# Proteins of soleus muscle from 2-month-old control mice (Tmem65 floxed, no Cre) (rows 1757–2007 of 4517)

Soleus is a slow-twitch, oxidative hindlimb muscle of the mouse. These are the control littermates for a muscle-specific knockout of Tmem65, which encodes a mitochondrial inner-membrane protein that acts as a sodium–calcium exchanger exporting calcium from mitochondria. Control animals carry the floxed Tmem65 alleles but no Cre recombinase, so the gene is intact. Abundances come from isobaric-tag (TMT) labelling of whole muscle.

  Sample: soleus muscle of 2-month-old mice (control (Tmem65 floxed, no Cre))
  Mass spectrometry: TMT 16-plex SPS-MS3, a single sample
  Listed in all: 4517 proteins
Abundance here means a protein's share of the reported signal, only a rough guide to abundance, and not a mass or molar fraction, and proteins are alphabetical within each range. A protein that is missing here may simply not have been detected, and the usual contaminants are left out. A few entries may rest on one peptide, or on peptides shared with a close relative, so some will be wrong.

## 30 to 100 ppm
  Abcb10
  Abcb11
  Acss2
  Adcy4
  Aldh18a1
  Aldh9a1
  Ampd3
  Apoe
  Armc10
  Arpc5l
  Asah1
  Atg7
  Atp2b1
  Avil
  Bag6
  Becn2
  Bola1
  Ccdc57
  Ccdc91
  Cd300ld3
  Cdk5
  Cep290
  Chchd2
  Chmp1a
  Clasp1
  Clec4g
  Coa6
  Col11a2
  Col6a6
  Comt
  Cops8
  Cox14
  Cox17
  Cpox
  Csnk2a1
  Csnk2b
  Cwc15
  Cyth1
  Dbnl
  Ddost
  Ddx17
  Dglucy
  Dhdh
  Dlg1
  Dnajc5
  Dnmt3a
  Eci2
  Ecsit
  Edem3
  Efl1
  Eftud2
  Eif2s3x
  Epb41
  Epx
  Erap1
  Erc1
  Erp29
  Ewsr1
  F2
  Fabp5
  Fam114a2
  FAM120A
  Fam162a
  Fam185a
  Fam83a
  Fdx1
  Fkbp1a
  Flot1
  Fmo1
  Fxn
  Gcsh
  Gphn
  Grsf1
  Gsdma
  Hbb-b1
  Hdgfl2
  Hif1an
  Hnrnpf
  Hpcal1
  Hrg
  Ipo4
  Ipo9
  Itgav
  Itih1
  Jam3
  Kgd4
  Khk
  Kif19
  Kif1b
  Kif5a
  Kpna3
  Las1l
  Lpcat3
  Lrrc17
  Luc7l2
  Lyrm4
  Manf
  Map2k3
  Mapkapk2
  Mdp1
  Med22
  Mphosph10
  Mpv17
  Mrpl13
  Mrpl17
  Mrpl21
  Mrpl22
  Mrpl39
  Mrpl47
  Mrpl48
  Mrps15
  Mrps26
  Mrps34
  Mtfp1
  Mtr
  Myo7a
  Myoc
  Napsa
  Nav3
  Ndrg1
  Ndufaf2
  Ndufaf3
  Nedd8
  Nefh
  Nek7
  Nek9
  Nfu1
  Nherf2
  Nln
  Nop58
  Nqo2
  Nt5dc3
  Nub1
  Nudt8
  Numa1
  Optn
  Otulin
  Oxa1l
  Oxnad1
  Pakap
  Palm
  Parl
  Parva
  Pbdc1
  PcgF3
  Pcp4l1
  Pdia6
  Pelo
  Pfdn5
  Picalm
  Pkd1l3
  Plin5
  Plp2
  Plxdc2
  Plxna4
  Poldip2
  Pon1
  Ppp1cb
  Ppp1r12c
  Ppp2r2a
  Ppp2r5c
  Ppp6c
  Prph
  Prrc1
  Psat1
  Psmf1
  Psph
  Ptgr3
  Ptma
  Rab3gap2
  Rala
  Raly
  Rap2c
  Rbm15
  Rbm28
  Rcsd1
  Rhot2
  Rnf2
  Rpl37
  Rpl37a
  Rras
  Ruvbl1
  S100a1
  Sbno2
  Scamp3
  Scn4b
  Sec23ip
  Selenbp1
  Selenof
  Sf3a3
  Sf3b1
  Sf3b3
  Sh3bgrl
  Sh3bgrl3
  Sirt2
  Slc16a3
  Slc25a24
  Slc25a42
  Slf1
  Slk
  Smim20
  Sms
  Snx6
  Sorbs3
  Spg7
  Srprb
  Srsf10
  Srsf3
  Ssc5d
  Ssr3
  Stau1
  Stk31
  Ston2
  Stx4
  Sub1
  Supv3l1
  Synj2bp
  Taco1
  Taf4b
  Tatdn1
  Tbrg4
  Thumpd1
  Tmem223
  Tollip
  Tom1l2
  Tomm34
  Tomm5
  Tpmt
  Tra2b
  Triobp
  Tubb6
  Txnl1
  Txnrd2
  U2surp
  Ubap2
  Ube2d3
  Ube2f
  Ube2i
  Ube2r2
  Ufd1
  Upf1
  Usp24
  Usp4
  Vat1
  Wwc2
  Yme1l1
  Zbtb8os
  Zc3h12c
  Zgrf1
  Zhx3
  Zyx